# PE 20:4_16:0

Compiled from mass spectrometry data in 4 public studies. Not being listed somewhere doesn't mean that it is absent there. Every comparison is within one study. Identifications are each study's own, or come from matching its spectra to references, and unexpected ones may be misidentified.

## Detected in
U2OS cells (Homo sapiens) | 1 study
mPDAC1 cells (Mus musculus) | 1 study
pancreatic tumor cancer cells (Mus musculus) | 1 study
pancreatic cancer cells (Mus musculus) | 1 study
feces (Mus musculus) | 1 study
CD8+ T cells (Mus musculus) | 1 study

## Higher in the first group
alpha-eleostearic acid (50 uM, 24 h) vs vehicle, in TIFM plus arginine — mouse pancreatic ductal adenocarcinoma mPDAC1 cells cultured in TIFM supplemented with arginine (1.149 mM) — 2.4-fold (n=3)
tung oil-BSA vs fatty acid-free BSA, cells in TIFM — mouse mPDAC1 pancreatic cancer cells cultured in TIFM (tumor interstitial fluid medium) — 1.5-fold (n=3)
lipid-depleted vs lipid-replete serum, in RPMI — KrasG12D; Trp53-null mouse pancreatic ductal adenocarcinoma cells (mPDAC1) cultured in RPMI-1640 — 2.9-fold (n=3)
lipid-depleted vs lipid-replete serum, in TIFM — KrasG12D; Trp53-null mouse pancreatic ductal adenocarcinoma cells (mPDAC1) cultured in TIFM — 2.2-fold (n=3)

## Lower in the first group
grain-based chow vs low-fiber purified diet, both with anti-PD-1 — feces of female C57BL/6J mice bearing subcutaneous tumors — 66-fold (n=6)
arginine supplementation (1.149 mM) vs none, in TIFM with lipid-replete serum — KrasG12D; Trp53-null mouse pancreatic ductal adenocarcinoma cells (mPDAC1) cultured in TIFM supplemented with 1.149 mM arginine vs KrasG12D; Trp53-null mouse pancreatic ductal adenocarcinoma cells (mPDAC1) cultured in TIFM — 1.5-fold (n=3)